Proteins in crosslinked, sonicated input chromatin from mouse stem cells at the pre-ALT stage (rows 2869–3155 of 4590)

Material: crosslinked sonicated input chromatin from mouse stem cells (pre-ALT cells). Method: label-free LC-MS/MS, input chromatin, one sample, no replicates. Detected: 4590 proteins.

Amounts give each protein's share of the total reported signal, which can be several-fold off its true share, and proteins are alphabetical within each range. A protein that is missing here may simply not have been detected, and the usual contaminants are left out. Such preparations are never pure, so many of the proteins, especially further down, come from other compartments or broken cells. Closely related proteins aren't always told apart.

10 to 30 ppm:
{"symbol": "Aaas", "known location": "nucleus and nuclear pore complex"}
{"symbol": "Abl2", "known location": "cytoplasm and cytoskeleton"}
{"symbol": "Abraxas2", "known location": "cytoplasm and nucleus"}
{"symbol": "Acox1", "known location": "peroxisome"}
{"symbol": "Acsl4", "known location": "mitochondrion and peroxisome"}
{"symbol": "Ado", "known location": ""}
{"symbol": "Agk", "known location": "mitochondrion"}
{"symbol": "Agpat4", "known location": "endoplasmic reticulum"}
{"symbol": "Akap8l", "known location": "nucleus and pml body"}
{"symbol": "Alpl", "known location": "cell membrane and extracellular vesicle membrane"}
{"symbol": "Ap3s1", "known location": "Golgi and cytoplasmic vesicle membrane"}
{"symbol": "Appl1", "known location": "early endosome membrane and nucleus"}
{"symbol": "Arfgef2", "known location": "cytoplasm and membrane"}
{"symbol": "Arhgap17", "known location": "membrane and cytoplasm"}
{"symbol": "Arih2", "known location": "nucleus and cytoplasm"}
{"symbol": "Armt1", "known location": ""}
{"symbol": "Arrb2", "known location": "cytoplasm and nucleus"}
{"symbol": "Asah1", "known location": "lysosome and secreted"}
{"symbol": "Asf1a", "known location": "nucleus and chromosome"}
{"symbol": "Aspm", "known location": "cytoplasm and cytoskeleton"}
{"symbol": "Atg16l1", "known location": "cytoplasm and preautophagosomal structure membrane"}
{"symbol": "Atp5me", "known location": "mitochondrion"}
{"symbol": "Babam2", "known location": "cytoplasm and nucleus"}
{"symbol": "Banp", "known location": "nucleus and cytoplasm"}
{"symbol": "Bdh1", "known location": "mitochondrion"}
{"symbol": "Bin2", "known location": "cytoplasm and cell projection"}
{"symbol": "Blm", "known location": "nucleus"}
{"symbol": "Brd3", "known location": "nucleus and chromosome"}
{"symbol": "Brpf1", "known location": "nucleus and chromosome"}
{"symbol": "Bub1", "known location": "nucleus and chromosome"}
{"symbol": "Bud23", "known location": "nucleus and nucleoplasm"}
{"symbol": "C1qbp", "known location": "mitochondrion and nucleus"}
{"symbol": "Camk2g/Camk2b", "known location": "sarcoplasmic reticulum membrane"}
{"symbol": "Capns1", "known location": "cytoplasm and cell membrane"}
{"symbol": "Cbl", "known location": "cytoplasm and cell membrane"}
{"symbol": "Ccdc137", "known location": "chromosome"}
{"symbol": "Ccdc47", "known location": "endoplasmic reticulum and rough endoplasmic reticulum membrane"}
{"symbol": "Ccdc51", "known location": "mitochondrion"}
{"symbol": "Ccz1", "known location": "lysosome"}
{"symbol": "Cdca2", "known location": "nucleus"}
{"symbol": "Cdk5rap2", "known location": "cytoplasm and cytoskeleton"}
{"symbol": "Cdk5rap3", "known location": "endoplasmic reticulum and cytoplasm"}
{"symbol": "Cenpa", "known location": "nucleus and chromosome"}
{"symbol": "Cisd2", "known location": "endoplasmic reticulum and mitochondrion"}
{"symbol": "Cltb", "known location": "cytoplasmic vesicle membrane and membrane"}
{"symbol": "Cmas", "known location": "nucleus"}
{"symbol": "Cmc1", "known location": "mitochondrion"}
{"symbol": "Coa7", "known location": "mitochondrion"}
{"symbol": "Cog3", "known location": "Golgi"}
{"symbol": "Coil", "known location": "nucleus and cajal body"}
{"symbol": "Cope", "known location": "cytoplasm and Golgi"}
{"symbol": "Coro1a", "known location": "cytoplasm and cytoskeleton"}
{"symbol": "Crip2", "known location": ""}
{"symbol": "Ctbp1", "known location": "cytoplasm and nucleus"}
{"symbol": "Ctcf", "known location": "nucleus and nucleoplasm"}
{"symbol": "Cul4a", "known location": ""}
{"symbol": "Cwc27", "known location": "nucleus"}
{"symbol": "Cyb5b", "known location": "mitochondrion"}
{"symbol": "Dad1", "known location": "endoplasmic reticulum"}
{"symbol": "Dbn1", "known location": "cytoplasm and cell projection"}
{"symbol": "Dctn4", "known location": "cytoplasm and cytoskeleton"}
{"symbol": "Dcun1d5", "known location": "nucleus and cytoplasm"}
{"symbol": "Decr2", "known location": "peroxisome"}
{"symbol": "Dgcr8", "known location": "nucleus and nucleolus"}
{"symbol": "Dhcr7", "known location": "endoplasmic reticulum"}
{"symbol": "Dip2b", "known location": "cell projection and dendrite"}
{"symbol": "Dnajc21", "known location": "cytoplasm and nucleus"}
{"symbol": "Dnajc24", "known location": "cytoplasm and cytoskeleton"}
{"symbol": "Dohh", "known location": ""}
{"symbol": "Dph7", "known location": ""}
{"symbol": "Dppa2", "known location": "nucleus"}
{"symbol": "Dtd2", "known location": "cytoplasm"}
{"symbol": "E2f4", "known location": "nucleus"}
{"symbol": "Echdc2", "known location": "mitochondrion"}
{"symbol": "Eefsec", "known location": "cytoplasm and nucleus"}
{"symbol": "Elp4", "known location": "cytoplasm and nucleus"}
{"symbol": "Emc1", "known location": "endoplasmic reticulum"}
{"symbol": "Epb41l1", "known location": "cytoplasm and cytoskeleton"}
{"symbol": "Epn2", "known location": "cytoplasm"}
{"symbol": "Eral1", "known location": "mitochondrion"}
{"symbol": "Ercc3", "known location": "nucleus"}
{"symbol": "Esrp1", "known location": "nucleus"}
{"symbol": "Exd2", "known location": "mitochondrion and nucleus"}
{"symbol": "Eya3", "known location": "cytoplasm and nucleus"}
{"symbol": "Fads1", "known location": "endoplasmic reticulum and mitochondrion"}
{"symbol": "Fblim1", "known location": "cell junction and focal adhesion"}
{"symbol": "Fis1", "known location": "mitochondrion and peroxisome"}
{"symbol": "Flot1", "known location": "cell membrane and endosome"}
{"symbol": "Fn3krp", "known location": ""}
{"symbol": "Fnbp1", "known location": "cytoplasm and cytoskeleton"}
{"symbol": "Fnbp1l", "known location": "cytoplasm and cytoskeleton"}
{"symbol": "Focad", "known location": "cell junction and focal adhesion"}
{"symbol": "Foxred1", "known location": "mitochondrion"}
{"symbol": "FPPCON_ENSBTAP00000034412", "known location": ""}
{"symbol": "Frmd8", "known location": "cytoplasm and cytosol"}
{"symbol": "Fsaf1", "known location": "chromosome and nucleus"}
{"symbol": "Fth1", "known location": "cytoplasm and cytoplasmic vesicle"}
{"symbol": "Galk2", "known location": ""}
{"symbol": "Gdpgp1", "known location": "cytoplasm"}
{"symbol": "Gins1", "known location": "nucleus and chromosome"}
{"symbol": "Gins4", "known location": "nucleus and chromosome"}
{"symbol": "Gm6710", "known location": ""}
{"symbol": "Gpn3", "known location": ""}
{"symbol": "Gtf2h4", "known location": "nucleus"}
{"symbol": "Gtf3c1", "known location": "nucleus"}
{"symbol": "Gtf3c4", "known location": "nucleus"}
{"symbol": "Guk1", "known location": "photoreceptor inner segment and cytoplasm"}
{"symbol": "Hebp1", "known location": "cytoplasm"}
{"symbol": "Herc1", "known location": ""}
{"symbol": "Hgh1", "known location": ""}
{"symbol": "Hibadh", "known location": "mitochondrion"}
{"symbol": "Hip1", "known location": "cytoplasm and nucleus"}
{"symbol": "Hmg20a", "known location": "nucleus"}
{"symbol": "Hmgxb3", "known location": ""}
{"symbol": "Hp1bp3", "known location": "nucleus and chromosome"}
{"symbol": "Hpcal1", "known location": "membrane"}
{"symbol": "Igbp1", "known location": "cytoplasm"}
{"symbol": "Inpp5b", "known location": "cytoplasm and cytosol"}
{"symbol": "Ints5", "known location": "nucleus and cytoplasm"}
{"symbol": "Ireb2", "known location": "cytoplasm"}
{"symbol": "Irgm1", "known location": "Golgi and cell membrane"}
{"symbol": "Itsn2", "known location": "cytoplasm"}
{"symbol": "Ivns1abp", "known location": "cytoplasm and cytoskeleton"}
{"symbol": "Katnb1", "known location": "cytoplasm and cytoskeleton"}
{"symbol": "Kif1a", "known location": "cytoplasm and cytoskeleton"}
{"symbol": "Kif3a", "known location": "cytoplasm and cytoskeleton"}
{"symbol": "Kin", "known location": "nucleus and cytoplasm"}
{"symbol": "Klc1", "known location": "cell projection and growth cone"}
{"symbol": "Klc4", "known location": "cytoplasm and cytoskeleton"}
{"symbol": "Kpna6", "known location": "cytoplasm"}
{"symbol": "Kyat3", "known location": ""}
{"symbol": "Lpp", "known location": "nucleus and cytoplasm"}
{"symbol": "Lsm14b", "known location": "cytoplasm and cytoplasmic ribonucleoprotein granule"}
{"symbol": "Luzp1", "known location": "cytoplasm and cytoskeleton"}
{"symbol": "Map2k2", "known location": "cytoplasm and membrane"}
{"symbol": "Mastl", "known location": "cytoplasm and cytoskeleton"}
{"symbol": "Mccc1", "known location": "mitochondrion"}
{"symbol": "Mecr", "known location": "mitochondrion"}
{"symbol": "Med22", "known location": "nucleus"}
{"symbol": "Med23", "known location": "nucleus"}
{"symbol": "Mepce", "known location": "nucleus"}
{"symbol": "Mettl6", "known location": "cytoplasm and nucleus"}
{"symbol": "Mios", "known location": "lysosome"}
{"symbol": "Mipep", "known location": "mitochondrion"}
{"symbol": "Mpg", "known location": "cytoplasm and mitochondrion"}
{"symbol": "Mphosph8", "known location": "nucleus and chromosome"}
{"symbol": "Mreg", "known location": "apical cell membrane and melanosome membrane"}
{"symbol": "Mrpl13", "known location": "mitochondrion"}
{"symbol": "Mrpl19", "known location": "mitochondrion"}
{"symbol": "Mrpl39", "known location": "mitochondrion"}
{"symbol": "Mrpl49", "known location": "mitochondrion"}
{"symbol": "Mrps10", "known location": "mitochondrion"}
{"symbol": "Mrps21", "known location": "mitochondrion"}
{"symbol": "Mrps27", "known location": "cytoplasm and mitochondrion"}
{"symbol": "Mtf2", "known location": "nucleus"}
{"symbol": "Mtmr3", "known location": "cytoplasm and cytosol"}
{"symbol": "Mtpap", "known location": "cytoplasm and mitochondrion"}
{"symbol": "Mtr", "known location": "cytoplasm"}
{"symbol": "Mtrr", "known location": "cytoplasm"}
{"symbol": "N4bp3", "known location": "cytoplasmic vesicle and cell projection"}
{"symbol": "Naxd", "known location": "mitochondrion"}
{"symbol": "Nbas", "known location": ""}
{"symbol": "Ndufaf7", "known location": "mitochondrion"}
{"symbol": "Nek9", "known location": "cytoplasm and nucleus"}
{"symbol": "Nfrkb", "known location": "nucleus"}
{"symbol": "Nfu1", "known location": "mitochondrion and cytoplasm"}
{"symbol": "Nfyc", "known location": "nucleus"}
{"symbol": "Niban1", "known location": "cytoplasm and membrane"}
{"symbol": "Nme3", "known location": "mitochondrion and cytoplasm"}
{"symbol": "Nol7", "known location": "nucleus and nucleolus"}
{"symbol": "Nova2", "known location": "nucleus"}
{"symbol": "Nqo2", "known location": "cytoplasm"}
{"symbol": "Nrf1", "known location": "nucleus"}
{"symbol": "Nsun5", "known location": "nucleus and nucleolus"}
{"symbol": "Nxn", "known location": "cytoplasm and cytosol"}
{"symbol": "Oard1", "known location": "nucleus and nucleoplasm"}
{"symbol": "Odf2", "known location": "cytoplasm and cytoskeleton"}
{"symbol": "Orc6", "known location": "nucleus"}
{"symbol": "Osbp", "known location": "cytoplasm and cytosol"}
{"symbol": "Pacs1", "known location": "Golgi"}
{"symbol": "Parp9", "known location": "cytoplasm and cytosol"}
{"symbol": "Pcf11", "known location": "nucleus"}
{"symbol": "Pcgf6", "known location": "nucleus"}
{"symbol": "Pcyox1", "known location": "lysosome"}
{"symbol": "Pdk1", "known location": "mitochondrion"}
{"symbol": "Pex14", "known location": "peroxisome"}
{"symbol": "Pgp", "known location": ""}
{"symbol": "Phf23", "known location": "nucleus and cytoplasm"}
{"symbol": "Piezo1", "known location": "endoplasmic reticulum and cell membrane"}
{"symbol": "Pigs", "known location": "endoplasmic reticulum"}
{"symbol": "Pip4k2c", "known location": "endoplasmic reticulum and cytoplasm"}
{"symbol": "Pip4p1", "known location": "late endosome membrane and lysosome"}
{"symbol": "Pisd", "known location": "mitochondrion and cytoplasm"}
{"symbol": "Pla2g6", "known location": "cytoplasm and cell membrane"}
{"symbol": "Pls1", "known location": "cytoplasm and cell projection"}
{"symbol": "Plxnb2", "known location": "cell membrane"}
{"symbol": "Polb", "known location": "nucleus and cytoplasm"}
{"symbol": "Pold3", "known location": "cytoplasm and nucleus"}
{"symbol": "Polr1f", "known location": "nucleus and nucleolus"}
{"symbol": "Ppif", "known location": "mitochondrion"}
{"symbol": "Ppil3", "known location": ""}
{"symbol": "Ppp2r2d", "known location": "cytoplasm"}
{"symbol": "Prkaa1", "known location": "cytoplasm and nucleus"}
{"symbol": "Prkaca/Prkacb", "known location": "cytoplasm and cell membrane"}
{"symbol": "Prkrip1", "known location": "nucleus and nucleolus"}
{"symbol": "Prmt9", "known location": "cytoplasm"}
{"symbol": "Prorsd1", "known location": ""}
{"symbol": "Prpf39", "known location": "nucleus"}
{"symbol": "Ptar1", "known location": ""}
{"symbol": "Ptbp2", "known location": "nucleus"}
{"symbol": "Ptgr2", "known location": "cytoplasm"}
{"symbol": "Pum2", "known location": "cytoplasm and cytoplasmic granule"}
{"symbol": "Q1RMK2", "known location": ""}
{"symbol": "Q3TQI7", "known location": "nucleus and chromosome"}
{"symbol": "Q9CWU4", "known location": ""}
{"symbol": "Qtrt1", "known location": "cytoplasm and mitochondrion"}
{"symbol": "Rab23", "known location": "cell membrane and cytoplasm"}
{"symbol": "Rab4a", "known location": "membrane and cytoplasm"}
{"symbol": "Rbfa", "known location": "mitochondrion"}
{"symbol": "Rcor1", "known location": "nucleus"}
{"symbol": "Rela", "known location": "nucleus and cytoplasm"}
{"symbol": "Relch", "known location": "recycling endosome and Golgi"}
{"symbol": "Rhot2", "known location": "mitochondrion"}
{"symbol": "Rida", "known location": "cytoplasm and nucleus"}
{"symbol": "Riox1", "known location": "nucleus and nucleolus"}
{"symbol": "Rlim", "known location": "nucleus"}
{"symbol": "Rnf20", "known location": "nucleus"}
{"symbol": "Rnf25", "known location": "cytoplasm"}
{"symbol": "Rnf40", "known location": "nucleus"}
{"symbol": "Rpl32", "known location": "cytoplasm"}
{"symbol": "Rps6ka3", "known location": "nucleus and cytoplasm"}
{"symbol": "Rxrb", "known location": "nucleus and cytoplasm"}
{"symbol": "Sap30bp", "known location": "nucleus"}
{"symbol": "Sdcbp", "known location": "cell junction and focal adhesion"}
{"symbol": "Senp1", "known location": "nucleus and cytoplasm"}
{"symbol": "Septin8", "known location": "cytoplasm and cytoskeleton"}
{"symbol": "Setd6", "known location": "nucleus"}
{"symbol": "Setx", "known location": "nucleus and nucleoplasm"}
{"symbol": "Sfswap", "known location": "nucleus"}
{"symbol": "Sgo2a", "known location": "nucleus and chromosome"}
{"symbol": "Shoc2", "known location": "cytoplasm and nucleus"}
{"symbol": "Shroom2", "known location": "apical cell membrane and cell junction"}
{"symbol": "Sirt2", "known location": "nucleus and cytoplasm"}
{"symbol": "Slirp", "known location": "mitochondrion and nucleus"}
{"symbol": "Slx4ip", "known location": ""}
{"symbol": "Spag9", "known location": "cytoplasm and perinuclear region"}
{"symbol": "Spc24", "known location": "nucleus and chromosome"}
{"symbol": "Spout1", "known location": "cytoplasm and cytoskeleton"}
{"symbol": "Srek1", "known location": "nucleus"}
{"symbol": "Stag2", "known location": "nucleus and chromosome"}
{"symbol": "Stat1", "known location": "cytoplasm and nucleus"}
{"symbol": "Sumf2", "known location": "endoplasmic reticulum"}
{"symbol": "Sun2", "known location": "nucleus and endosome membrane"}
{"symbol": "Syk", "known location": "cell membrane and cytoplasm"}
{"symbol": "Taf2", "known location": "nucleus"}
{"symbol": "Tbk1", "known location": "cytoplasm"}
{"symbol": "Tcf25", "known location": "nucleus and cytoplasm"}
{"symbol": "Tcf7l1", "known location": "nucleus"}
{"symbol": "Tes", "known location": "cytoplasm and cell junction"}
{"symbol": "Tfap2c", "known location": "nucleus"}
{"symbol": "Tgs1", "known location": "cytoplasm and nucleus"}
{"symbol": "Thg1l", "known location": "cytoplasm and mitochondrion"}
{"symbol": "Tkfc", "known location": ""}
{"symbol": "Tlcd1", "known location": "cell membrane"}
{"symbol": "Tln2", "known location": "cytoplasm and cell junction"}
{"symbol": "Tm9sf2", "known location": "endosome membrane and Golgi"}
{"symbol": "Tmed2", "known location": "cytoplasmic vesicle membrane and cytoplasmic vesicle"}
{"symbol": "Trappc5", "known location": "Golgi and endoplasmic reticulum"}
{"symbol": "Trmt112", "known location": "nucleus and nucleoplasm"}
{"symbol": "Trmt1l", "known location": "nucleus and nucleolus"}
{"symbol": "Tsc22d1", "known location": "cytoplasm and nucleus"}
{"symbol": "Tyms", "known location": "nucleus and cytoplasm"}
{"symbol": "Tyw1", "known location": ""}
{"symbol": "Ube2e1/Ube2e2/Ube2e3", "known location": "nucleus"}
{"symbol": "Ufc1", "known location": ""}
{"symbol": "Ung", "known location": "mitochondrion and nucleus"}
{"symbol": "Usp26", "known location": "nucleus and cytoplasm"}
{"symbol": "Usp47", "known location": "cytoplasm"}
{"symbol": "Vamp8", "known location": "lysosome and late endosome membrane"}
{"symbol": "Vps28", "known location": "cell membrane and late endosome membrane"}
{"symbol": "Vps41", "known location": "endosome membrane and late endosome membrane"}
{"symbol": "Vwa5a", "known location": ""}
{"symbol": "Wdr62", "known location": "nucleus and cytoplasm"}
{"symbol": "Yif1b", "known location": "endoplasmic reticulum and Golgi"}
{"symbol": "Znf451", "known location": "nucleus and pml body"}
{"symbol": "Znf568", "known location": "nucleus"}
{"symbol": "Zzef1", "known location": ""}